# Rattus norvegicus Ddx23 RNA helicase [G3V9M1]

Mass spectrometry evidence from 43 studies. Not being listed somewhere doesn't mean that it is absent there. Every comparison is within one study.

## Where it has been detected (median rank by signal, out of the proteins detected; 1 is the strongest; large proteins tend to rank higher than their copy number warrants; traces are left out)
- R28 cells: rank 160 of 4200 (1 study)
- heart primordium: rank 520 of 7200 (1 study)
- atrial cardiomyocytes: rank 520 of 4400 (1 study)
- primitive heart tube: rank 710 of 7100 (1 study)
- spinal cord: rank 930 of 6700 (2 studies, 350 to 1500)
- INS-1E cells: rank 920 of 6300 (2 studies, 650 to 1200)
- NR8383 cells: rank 940 of 6000 (1 study)
- INS-1 cells: rank 920 of 5000 (1 study)
- oligodendrocyte precursor cells: rank 1000 of 3400 (1 study)
- neurointermediate lobe of pituitary: rank 1700 of 7400 (2 studies, 1100 to 2200)
- astrocytes: rank 1200 of 3700 (1 study)
- testis: rank 1600 of 5600 (1 study)
- lung: rank 2100 of 7600 (2 studies, 2000 to 2200)
- cultured neuronal cells: rank 2000 of 6300 (1 study)
- glomerulus: rank 2000 of 6200 (1 study)
- bone marrow mesenchymal stromal cells: rank 2200 of 7300 (1 study)
- cardiomyocytes: rank 1900 of 5500 (1 study)
- thymus: rank 1600 of 3800 (1 study)
- prostate: rank 1700 of 3900 (1 study)
- PC12 cells: rank 1700 of 3600 (1 study)
- cerebellum molecular layer: rank 2000 of 5100 (1 study)
- RCS cells: rank 1700 of 3400 (1 study)
- heart: rank 2400 of 6500 (2 studies, 2000 to 2800)
- cortical neurons: rank 2000 of 4700 (1 study)
- cardiomyocyte-neuron co-culture: rank 1500 of 2500 (1 study)
- kidney tubules: rank 2500 of 5900 (1 study)
- kidney: rank 2900 of 7300 (3 studies, 2100 to 3700)
- hippocampus: rank 2800 of 6800 (4 studies, 2600 to 4100)
- cerebellar white matter: rank 2600 of 4900 (1 study)
- spermatids: rank 2400 of 4200 (1 study)
- brain: rank 2900 of 6100 (2 studies, 2700 to 3100)
- liver: rank 2300 of 3800 (4 studies, 1500 to 2800)
- spermatocytes: rank 2600 of 4300 (1 study)
- Sertoli cells: rank 2800 of 4400 (1 study)
- submandibular gland: rank 2900 of 4700 (1 study)
- left ventricle: rank 3200 of 5400 (1 study)
- nucleus accumbens: rank 3000 of 4600 (1 study)
- right atrium: rank 3400 of 5700 (1 study)
- left atrium: rank 3400 of 5600 (1 study)
- right ventricle: rank 3300 of 5300 (1 study)
- frontal cortex: rank 3700 of 5800 (2 studies, 3100 to 4300)

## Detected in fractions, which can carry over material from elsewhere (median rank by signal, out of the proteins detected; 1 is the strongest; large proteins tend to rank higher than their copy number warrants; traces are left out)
- INS-1E cells, nucleus: rank 230 of 9300 (1 study)
- INS-1E cells, membranes: rank 900 of 9300 (1 study)

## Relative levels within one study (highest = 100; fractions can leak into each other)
- testis 100, lung 58, kidney 40, skeletal muscle 34
- fractions of INS-1E cells: nucleus 100, membranes 12, whole 9, cytoplasm 1

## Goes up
- Torin1 vs untreated, wild type [rat RCS chondrosarcoma cells]: 1.6x (n=4)

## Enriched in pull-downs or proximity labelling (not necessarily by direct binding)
- TTBK2 pull-down vs GFP control [streptavidin pull-downs of biotinylated proteins from cultured rat cortical neurons expressing BioID2 fusions]: 2.1x (n=3)

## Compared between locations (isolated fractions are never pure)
- cytoplasm vs total lysate [Rattus norvegicus INS-1E cells]: 22x lower (n=3)
- nucleus vs total lysate [Rattus norvegicus INS-1E cells]: 10x higher (n=3)
- testis vs kidney [Rattus norvegicus]: 2.5x higher (n=4)